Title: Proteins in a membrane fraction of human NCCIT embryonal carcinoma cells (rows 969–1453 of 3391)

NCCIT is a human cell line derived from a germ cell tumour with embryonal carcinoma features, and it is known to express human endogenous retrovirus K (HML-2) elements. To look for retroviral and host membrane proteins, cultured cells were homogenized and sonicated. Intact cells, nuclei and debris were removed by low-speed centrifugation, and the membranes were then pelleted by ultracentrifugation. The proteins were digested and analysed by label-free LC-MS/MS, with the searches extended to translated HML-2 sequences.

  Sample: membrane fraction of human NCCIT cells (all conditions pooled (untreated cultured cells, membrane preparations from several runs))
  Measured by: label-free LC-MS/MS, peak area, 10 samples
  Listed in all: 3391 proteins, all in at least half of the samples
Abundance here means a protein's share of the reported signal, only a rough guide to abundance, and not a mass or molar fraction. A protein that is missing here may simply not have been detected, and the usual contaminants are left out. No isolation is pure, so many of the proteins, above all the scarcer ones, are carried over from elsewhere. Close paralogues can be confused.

969. NARS1	0.014%
970. SMC1A	0.014%
971. HNRNPLL	0.014%, detected in 7 of 10
972. CCAR2	0.014%, detected in 8 of 10
973. GTPBP4	0.014%
974. COPB1	0.014%, detected in 7 of 10
975. U2AF1	0.014%
976. NUP210	0.014%
977. ERGIC1	0.014%
978. ARHGEF2	0.014%
979. CPT2	0.014%
980. OGDH	0.014%
981. TMEM256	0.014%
982. CHTOP	0.013%, detected in 8 of 10
983. H1-5	0.013%, detected in 7 of 10
984. CYP2S1	0.013%, detected in 8 of 10
985. PRDX6	0.013%
986. EIF3D	0.013%
987. NDUFB3	0.013%
988. SALL4	0.013%, detected in 8 of 10
989. ALDH1A3	0.013%, detected in 7 of 10
990. RRP12	0.013%
991. EIF2S2	0.013%
992. MESD	0.013%, detected in 8 of 10
993. SF1	0.013%, detected in 7 of 10
994. CKB	0.013%, detected in 6 of 10
995. EIF3L	0.013%, detected in 8 of 10
996. CTNNA2	0.013%
997. MTHFD1L	0.013%
998. MAP1S	0.013%
999. MKI67	0.013%, detected in 8 of 10
1000. GLRX3	0.013%, detected in 8 of 10
1001. RPA2	0.013%, detected in 8 of 10
1002. ATP2B4	0.013%
1003. APP	0.013%
1004. GPX8	0.013%
1005. MAP1LC3B2	0.013%
1006. VARS1	0.013%, detected in 9 of 10
1007. UPF1	0.013%
1008. HDAC1	0.013%, detected in 7 of 10
1009. FKBP4	0.013%, detected in 8 of 10
1010. GLDC	0.013%, detected in 8 of 10
1011. UBE2D3	0.013%, detected in 8 of 10
1012. ABCF1	0.013%
1013. MT-ATP8	0.013%, detected in 9 of 10
1014. PDCD11	0.013%
1015. H1-10	0.013%, detected in 8 of 10
1016. NAPA	0.013%
1017. ENPP1	0.013%, detected in 9 of 10
1018. IPO7	0.013%, detected in 9 of 10
1019. ACTL6A	0.013%, detected in 8 of 10
1020. AHSA1	0.013%
1021. SNRPD2	0.013%, detected in 7 of 10
1022. PSMD1	0.013%
1023. NDUFAF2	0.013%
1024. COPA	0.013%, detected in 9 of 10
1025. DYNC1I2	0.013%, detected in 9 of 10
1026. PSMD7	0.013%
1027. LYN	0.013%
1028. SNX3	0.013%
1029. CYFIP1	0.013%
1030. CHD5	0.013%, detected in 8 of 10
1031. SRSF5	0.013%
1032. CD63	0.013%, detected in 9 of 10
1033. SSBP1	0.013%
1034. MFF	0.013%, detected in 9 of 10
1035. CHCHD2	0.013%, detected in 7 of 10
1036. NDUFA6	0.013%, detected in 9 of 10
1037. HMGN3	0.013%, detected in 8 of 10
1038. HELLS	0.013%, detected in 8 of 10
1039. DNAJA3	0.013%
1040. EIF6	0.013%
1041. EIF3I	0.013%
1042. DDX50	0.012%, detected in 8 of 10
1043. CDK16	0.012%, detected in 8 of 10
1044. ARL6IP1	0.012%, detected in 9 of 10
1045. HDLBP	0.012%
1046. PON2	0.012%, detected in 8 of 10
1047. SCAMP1	0.012%, detected in 9 of 10
1048. NDUFS6	0.012%, detected in 9 of 10
1049. EPHX1	0.012%, detected in 8 of 10
1050. GNS	0.012%, detected in 6 of 10
1051. SUMO1	0.012%, detected in 8 of 10
1052. SAR1A	0.012%, detected in 9 of 10
1053. MTX1	0.012%
1054. ATXN2L	0.012%, detected in 8 of 10
1055. SARNP	0.012%, detected in 8 of 10
1056. BPNT2	0.012%
1057. SMU1	0.012%
1058. CLPTM1L	0.012%
1059. LYPLA2	0.012%, detected in 9 of 10
1060. UBE2D2	0.012%, detected in 9 of 10
1061. RUVBL2	0.012%
1062. HDHD5	0.012%
1063. MCM7	0.012%
1064. RAP2A	0.012%
1065. ATL2	0.012%
1066. FAM136A	0.012%
1067. PCYOX1	0.012%, detected in 9 of 10
1068. GTF2I	0.012%
1069. TCERG1	0.012%, detected in 8 of 10
1070. GOLM1	0.012%
1071. ECPAS	0.012%, detected in 8 of 10
1072. DAZAP1	0.012%, detected in 7 of 10
1073. GNL3	0.012%, detected in 8 of 10
1074. RPS21	0.012%, detected in 7 of 10
1075. PRPF40A	0.012%, detected in 8 of 10
1076. TPT1	0.012%
1077. HEXB	0.012%, detected in 8 of 10
1078. CYB5A	0.012%, detected in 8 of 10
1079. RPA3	0.012%, detected in 8 of 10
1080. PUF60	0.012%, detected in 7 of 10
1081. DDX46	0.012%, detected in 8 of 10
1082. SNX12	0.012%, detected in 9 of 10
1083. ERVK-7	0.012%, detected in 8 of 10
1084. MRPL1	0.012%
1085. SDF4	0.012%, detected in 6 of 10
1086. AASS	0.012%
1087. NDUFA12	0.012%
1088. SRPRA	0.012%
1089. ALDH1A1	0.012%, detected in 7 of 10
1090. PTK7	0.012%
1091. THYN1	0.012%, detected in 8 of 10
1092. EMC8	0.012%
1093. EPB41	0.012%
1094. TIMM9	0.012%, detected in 9 of 10
1095. SUCLG1	0.012%
1096. PSMD13	0.012%
1097. IDH3A	0.012%, detected in 8 of 10
1098. EIF3B	0.012%
1099. PSMC4	0.012%
1100. HSPA4L	0.012%, detected in 7 of 10
1101. ABHD12	0.012%
1102. LIN7A	0.012%, detected in 9 of 10
1103. RBM8A	0.011%, detected in 7 of 10
1104. ATP6V0D1	0.011%, detected in 9 of 10
1105. CYFIP2	0.011%
1106. CSRP2	0.011%
1107. PPM1G	0.011%, detected in 6 of 10
1108. CPD	0.011%, detected in 9 of 10
1109. ANXA6	0.011%, detected in 7 of 10
1110. RRP1B	0.011%, detected in 8 of 10
1111. NHEJ1	0.011%
1112. MCM3	0.011%
1113. ACOX1	0.011%
1114. MRPL49	0.011%, detected in 9 of 10
1115. ENO2	0.011%
1116. PICALM	0.011%
1117. ITGA6	0.011%
1118. DARS1	0.011%
1119. MCM4	0.011%, detected in 7 of 10
1120. FLVCR1	0.011%, detected in 8 of 10
1121. ABHD10	0.011%, detected in 9 of 10
1122. MRPS7	0.011%, detected in 9 of 10
1123. GNG12	0.011%
1124. LSS	0.011%
1125. ERH	0.011%, detected in 8 of 10
1126. MRPL15	0.011%
1127. DRG1	0.011%, detected in 9 of 10
1128. SNRPD1	0.011%, detected in 8 of 10
1129. RAB18	0.011%
1130. ARPC1B	0.011%
1131. HM13	0.011%
1132. EWSR1	0.011%
1133. PSMC6	0.011%
1134. USP39	0.011%, detected in 7 of 10
1135. ATP13A1	0.011%, detected in 9 of 10
1136. MRTO4	0.011%
1137. GFM1	0.011%
1138. COX20	0.011%
1139. SEC23B	0.011%
1140. PSMD8	0.011%, detected in 9 of 10
1141. MRPL13	0.011%
1142. TCEA1	0.011%, detected in 8 of 10
1143. CDC37	0.011%, detected in 8 of 10
1144. EIF4G2	0.011%
1145. CPSF6	0.011%, detected in 7 of 10
1146. SRC	0.011%
1147. PSMA4	0.011%, detected in 9 of 10
1148. DNM1L	0.011%
1149. UBTF	0.011%
1150. PSMC1	0.011%
1151. TAGLN2	0.011%, detected in 9 of 10
1152. RBPMS	0.011%, detected in 8 of 10
1153. RIF1	0.011%, detected in 7 of 10
1154. MRPS22	0.011%
1155. STRAP	0.011%
1156. MRPL53	0.011%
1157. MRPS23	0.011%, detected in 9 of 10
1158. ARF5	0.011%
1159. NUP98	0.011%
1160. PRXL2A	0.011%
1161. SURF4	0.011%, detected in 9 of 10
1162. TCOF1	0.011%, detected in 8 of 10
1163. MRPL3	0.011%, detected in 9 of 10
1164. PPP2R1B	0.011%
1165. CDK2	0.011%
1166. MTDH	0.011%
1167. SF3B6	0.011%, detected in 9 of 10
1168. DYNC1LI1	0.011%
1169. ACAA1	0.011%, detected in 8 of 10
1170. RAB2B	0.011%, detected in 9 of 10
1171. TRA2B	0.011%, detected in 8 of 10
1172. PAFAH1B1	0.011%, detected in 8 of 10
1173. MACF1	0.011%
1174. ERVK-24	0.011%, detected in 8 of 10
1175. ARPC2	0.011%
1176. ACLY	0.011%
1177. EIF4E	0.011%
1178. UBAP2L	0.011%
1179. FAM3C	0.01%
1180. FKBP10	0.01%, detected in 9 of 10
1181. SUCLA2	0.01%
1182. LRPAP1	0.01%, detected in 7 of 10
1183. RFC4	0.01%, detected in 8 of 10
1184. HML-2_3q13_2_2	0.01%, detected in 8 of 10
1185. HDAC2	0.01%, detected in 7 of 10
1186. CHP1	0.01%, detected in 8 of 10
1187. SEC23A	0.01%
1188. ATP6V1E1	0.01%
1189. NACA4P	0.01%, detected in 8 of 10
1190. CYB5R1	0.01%
1191. TXN	0.01%
1192. AHNAK	0.01%, detected in 7 of 10
1193. WDR43	0.01%, detected in 8 of 10
1194. APOOL	0.01%
1195. EBNA1BP2	0.01%, detected in 8 of 10
1196. DHCR7	0.01%
1197. ERO1A	0.01%, detected in 7 of 10
1198. POLDIP2	0.01%
1199. CHID1	0.01%
1200. PSMC3	0.01%
1201. KARS1	0.01%
1202. PITRM1	0.01%, detected in 9 of 10
1203. EIF3H	0.01%, detected in 9 of 10
1204. SF3A2	0.01%, detected in 7 of 10
1205. RAP2B	0.01%
1206. MRPL37	0.01%, detected in 9 of 10
1207. MRPS17	0.01%, detected in 9 of 10
1208. CPT1A	0.01%
1209. SPTLC1	0.01%, detected in 9 of 10
1210. PSMC5	0.01%
1211. MYDGF	0.01%, detected in 6 of 10
1212. BZW1	0.01%
1213. NDUFB6	0.01%
1214. CDC5L	0.01%, detected in 8 of 10
1215. BMS1	0.01%
1216. NUP35	0.01%
1217. HSPH1	0.01%
1218. SRSF6	0.01%
1219. SRSF4	0.01%, detected in 9 of 10
1220. SNRPG	0.01%, detected in 7 of 10
1221. SET	0.01%, detected in 7 of 10
1222. ARCN1	0.01%
1223. YME1L1	0.01%
1224. FAM98B	0.01%, detected in 8 of 10
1225. NUP133	0.01%, detected in 7 of 10
1226. ROMO1	0.01%, detected in 9 of 10
1227. MCCC1	0.01%
1228. PREB	0.01%, detected in 9 of 10
1229. PALM2AKAP2	0.01%, detected in 9 of 10
1230. PRKAR1A	0.01%, detected in 9 of 10
1231. POFUT1	0.01%, detected in 6 of 10
1232. OSBPL8	0.01%
1233. DDX19A	0.01%, detected in 7 of 10
1234. YBX3	0.0099%
1235. PDS5B	0.0099%, detected in 8 of 10
1236. MRPL46	0.0099%, detected in 9 of 10
1237. NUDT21	0.0099%, detected in 7 of 10
1238. LAMTOR5	0.0099%
1239. PELP1	0.0099%, detected in 8 of 10
1240. NOL6	0.0099%, detected in 7 of 10
1241. EHD1	0.0099%
1242. PABPN1	0.0099%, detected in 7 of 10
1243. ARPC1A	0.0099%
1244. MRPS35	0.0098%
1245. ARL6IP5	0.0098%
1246. TOMM5	0.0098%, detected in 9 of 10
1247. PLEKHA5	0.0098%
1248. EIF4H	0.0098%, detected in 8 of 10
1249. SF3B3	0.0098%, detected in 8 of 10
1250. ATP1B1	0.0098%
1251. THRAP3	0.0098%
1252. ELAVL2	0.0098%, detected in 7 of 10
1253. STAU1	0.0098%
1254. PRCP	0.0098%, detected in 7 of 10
1255. RAB6D	0.0098%
1256. DDX19B	0.0098%, detected in 7 of 10
1257. TMEM30A	0.0097%
1258. USO1	0.0097%
1259. LYPLA1	0.0097%, detected in 9 of 10
1260. PSMA7	0.0097%
1261. MRPL44	0.0096%
1262. ALDH3A1	0.0096%, detected in 6 of 10
1263. KIAA2013	0.0096%, detected in 9 of 10
1264. HML-2_3p25_3_2	0.0096%, detected in 8 of 10
1265. EMC2	0.0096%
1266. FAR1	0.0096%, detected in 9 of 10
1267. UTP20	0.0096%, detected in 8 of 10
1268. NUP54	0.0096%
1269. RGPD8	0.0096%
1270. EIF3F	0.0096%, detected in 9 of 10
1271. ANK2	0.0096%
1272. SLC5A6	0.0096%
1273. YTHDF2	0.0096%
1274. DUT	0.0095%
1275. PSMC2	0.0095%
1276. EIF1	0.0095%, detected in 9 of 10
1277. CYP51A1	0.0095%, detected in 9 of 10
1278. ISOC2	0.0095%, detected in 9 of 10
1279. CLPX	0.0095%
1280. METAP1	0.0095%
1281. EPCAM	0.0095%, detected in 7 of 10
1282. MAP1LC3A	0.0095%, detected in 7 of 10
1283. TARS1	0.0094%
1284. AKR1A1	0.0094%, detected in 9 of 10
1285. CSNK2B	0.0094%
1286. HLA-C	0.0094%, detected in 9 of 10
1287. TMED5	0.0094%, detected in 8 of 10
1288. PNN	0.0094%, detected in 7 of 10
1289. RANBP6	0.0094%
1290. SRSF7	0.0093%, detected in 9 of 10
1291. MAGOHB	0.0093%, detected in 8 of 10
1292. FSCN1	0.0093%, detected in 8 of 10
1293. SAFB2	0.0093%, detected in 8 of 10
1294. NCEH1	0.0093%
1295. NACA	0.0093%, detected in 8 of 10
1296. LGMN	0.0093%
1297. MRPL17	0.0093%
1298. MAGOH	0.0093%, detected in 8 of 10
1299. DDX47	0.0093%
1300. SMC2	0.0093%
1301. GRPEL1	0.0092%, detected in 9 of 10
1302. PSMD3	0.0092%, detected in 9 of 10
1303. UBE2D1	0.0092%, detected in 5 of 10
1304. MRPS31	0.0092%
1305. PDCD6IP	0.0092%, detected in 9 of 10
1306. MRPL41	0.0092%, detected in 8 of 10
1307. TIMM23	0.0092%, detected in 9 of 10
1308. SMARCD1	0.0092%, detected in 7 of 10
1309. TPP1	0.0092%, detected in 9 of 10
1310. OXA1L	0.0092%
1311. MRPS11	0.0091%, detected in 9 of 10
1312. DHTKD1	0.0091%
1313. ACIN1	0.0091%, detected in 8 of 10
1314. UTP18	0.0091%, detected in 8 of 10
1315. NUP205	0.0091%
1316. NAT10	0.0091%, detected in 8 of 10
1317. MRPL19	0.0091%, detected in 9 of 10
1318. ARHGAP1	0.0091%, detected in 5 of 10
1319. GNL2	0.0091%, detected in 7 of 10
1320. AIMP2	0.0091%
1321. CORO1B	0.009%
1322. HSDL2	0.009%
1323. MRPL45	0.009%, detected in 9 of 10
1324. CBX3	0.009%, detected in 8 of 10
1325. PSMD12	0.009%
1326. PAK1	0.009%, detected in 9 of 10
1327. PDS5A	0.0089%, detected in 8 of 10
1328. RPL7L1	0.0089%
1329. POLDIP3	0.0089%, detected in 7 of 10
1330. PPID	0.0089%, detected in 7 of 10
1331. SAFB	0.0089%, detected in 7 of 10
1332. CSTF3	0.0089%, detected in 7 of 10
1333. HPF1	0.0089%, detected in 8 of 10
1334. SEC62	0.0089%
1335. TXLNA	0.0089%
1336. UBE2M	0.0089%, detected in 8 of 10
1337. CTTN	0.0089%, detected in 9 of 10
1338. MRPS34	0.0089%
1339. DECR1	0.0089%, detected in 9 of 10
1340. PLEC	0.0089%
1341. XPO5	0.0089%, detected in 9 of 10
1342. RBM25	0.0089%, detected in 8 of 10
1343. PTPN1	0.0088%, detected in 9 of 10
1344. ENAH	0.0088%
1345. MRPS16	0.0088%
1346. FASTKD2	0.0088%
1347. CAPZA2	0.0088%, detected in 8 of 10
1348. IDH3B	0.0088%
1349. TSPAN6	0.0088%, detected in 8 of 10
1350. CDK5	0.0087%
1351. MRPS18B	0.0087%, detected in 8 of 10
1352. TIAL1	0.0087%, detected in 7 of 10
1353. SEC31A	0.0087%, detected in 9 of 10
1354. ARL1	0.0087%
1355. PES1	0.0087%
1356. SNRNP70	0.0087%, detected in 7 of 10
1357. TMEM41B	0.0086%
1358. MRPL10	0.0086%, detected in 9 of 10
1359. GARS1	0.0086%, detected in 9 of 10
1360. TFB2M	0.0086%, detected in 9 of 10
1361. COPG1	0.0086%, detected in 9 of 10
1362. LAP3	0.0086%
1363. HS2ST1	0.0086%, detected in 8 of 10
1364. CLPTM1	0.0086%
1365. CLPB	0.0086%
1366. MTREX	0.0086%, detected in 7 of 10
1367. COPZ1	0.0086%, detected in 9 of 10
1368. SNRPA1	0.0086%, detected in 7 of 10
1369. SEC61G	0.0085%, detected in 7 of 10
1370. CBS	0.0085%, detected in 5 of 10
1371. RMND1	0.0085%
1372. MIX23	0.0085%, detected in 7 of 10
1373. VCL	0.0085%
1374. POLD1	0.0085%, detected in 6 of 10
1375. DYNLT1	0.0085%
1376. APOO	0.0085%, detected in 9 of 10
1377. SEC61A2	0.0085%
1378. PSME3	0.0085%, detected in 6 of 10
1379. MFN1	0.0085%
1380. TNPO2	0.0085%, detected in 7 of 10
1381. PPP2CA	0.0085%
1382. TOR1AIP2	0.0085%, detected in 9 of 10
1383. SORT1	0.0085%, detected in 9 of 10
1384. SRP54	0.0085%
1385. SYVN1	0.0084%, detected in 7 of 10
1386. DLG1	0.0084%
1387. CHCHD4	0.0084%, detected in 8 of 10
1388. MAP4K4	0.0084%
1389. PPP1R8	0.0084%, detected in 7 of 10
1390. GYG1	0.0084%, detected in 7 of 10
1391. COASY	0.0083%, detected in 9 of 10
1392. ARID1A	0.0083%, detected in 8 of 10
1393. DIABLO	0.0083%
1394. ECI1	0.0083%, detected in 7 of 10
1395. RHOB	0.0083%, detected in 9 of 10
1396. PDAP1	0.0083%
1397. SNRPC	0.0083%, detected in 6 of 10
1398. PC	0.0083%, detected in 9 of 10
1399. DNAJB1	0.0083%
1400. PTCD3	0.0083%
1401. ABRACL	0.0083%, detected in 8 of 10
1402. PACSIN2	0.0082%
1403. UBXN4	0.0082%
1404. MRPS27	0.0082%
1405. FTSJ3	0.0082%, detected in 8 of 10
1406. SUMF2	0.0082%, detected in 7 of 10
1407. MRPL4	0.0082%
1408. EDF1	0.0082%
1409. TMX4	0.0082%, detected in 9 of 10
1410. STX7	0.0082%
1411. USP10	0.0082%, detected in 8 of 10
1412. STOM	0.0082%, detected in 9 of 10
1413. NAA15	0.0082%, detected in 7 of 10
1414. SLC25A22	0.0081%
1415. NDUFB7	0.0081%, detected in 9 of 10
1416. SF3B4	0.0081%, detected in 8 of 10
1417. SLTM	0.0081%, detected in 8 of 10
1418. VPS35	0.0081%
1419. NDUFB8	0.0081%
1420. LIMA1	0.0081%, detected in 9 of 10
1421. KPNA4	0.0081%, detected in 8 of 10
1422. DNAJC10	0.0081%
1423. SAP18	0.0081%
1424. DKC1	0.0081%, detected in 8 of 10
1425. MRPS9	0.008%
1426. CRYZ	0.008%
1427. OGDHL	0.008%
1428. CBX5	0.008%, detected in 8 of 10
1429. SLC7A5	0.008%, detected in 7 of 10
1430. TIMMDC1	0.008%, detected in 9 of 10
1431. VPS45	0.008%
1432. MRPL43	0.008%, detected in 9 of 10
1433. LUC7L2	0.008%
1434. BAG2	0.008%, detected in 9 of 10
1435. RMDN3	0.008%
1436. UFM1	0.008%, detected in 7 of 10
1437. USP7	0.008%, detected in 9 of 10
1438. SOX2	0.0079%, detected in 8 of 10
1439. DNAJA1	0.0079%
1440. YIPF4	0.0079%
1441. HMGN1	0.0079%, detected in 9 of 10
1442. COX7A2L	0.0079%, detected in 8 of 10
1443. KIF5B	0.0079%
1444. DARS2	0.0079%, detected in 9 of 10
1445. U2SURP	0.0079%, detected in 7 of 10
1446. PSMA1	0.0079%
1447. MRPS5	0.0079%
1448. MAPK1	0.0079%, detected in 9 of 10
1449. SSB	0.0079%, detected in 8 of 10
1450. DPYSL2	0.0078%
1451. MRPL28	0.0078%, detected in 9 of 10
1452. DDX20	0.0078%, detected in 9 of 10
1453. MPDU1	0.0078%